Schizosaccharomyces pombe 1,3-beta-glucanosyltransferase gas5 (gas5)

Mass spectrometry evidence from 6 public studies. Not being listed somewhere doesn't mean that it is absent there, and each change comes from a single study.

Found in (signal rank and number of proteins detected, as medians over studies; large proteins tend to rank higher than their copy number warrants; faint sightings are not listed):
cultured cells	rank 870 of 2400 (4 studies, 380 to 1200)

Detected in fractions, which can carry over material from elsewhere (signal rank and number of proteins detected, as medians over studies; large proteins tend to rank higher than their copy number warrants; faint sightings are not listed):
cultured cells, culture medium	rank 73 of 2800 (1 study)

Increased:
fission yeast p41-nmt1:slp1 cells grown in EMM | thiamine (3 h, slp1 repression) vs no thiamine (3 h) | 5.3x (n=4)
fission yeast p41-nmt1:slp1 cells grown in EMM | thiamine (4 h, slp1 repression) vs 0 h | 7.7x (n=4)
fission yeast p41-nmt1:slp1 cells grown in EMM | thiamine (5 h, slp1 repression) vs 0 h | 7.4x (n=4)
fission yeast p41-nmt1:slp1 cells grown in EMM | thiamine (6 h, slp1 repression) vs 0 h | 7.1x (n=4)
Schizosaccharomyces pombe whole-cell lysates | phosphate-free medium for 4 h vs before starvation | 1.3x
Schizosaccharomyces pombe whole-cell lysates | phosphate-free medium for 8 h vs before starvation | 1.4x
Schizosaccharomyces pombe whole-cell lysates | phosphate-free medium for 12 h vs before starvation | 1.4x
Schizosaccharomyces pombe whole-cell lysates | phosphate-free medium for 24 h vs before starvation | 1.5x
culture medium of Schizosaccharomyces pombe cells grown in defined synthetic medium for 12 h | phosphate starvation for 12 h vs phosphate-replete medium | 4.5x (n=3)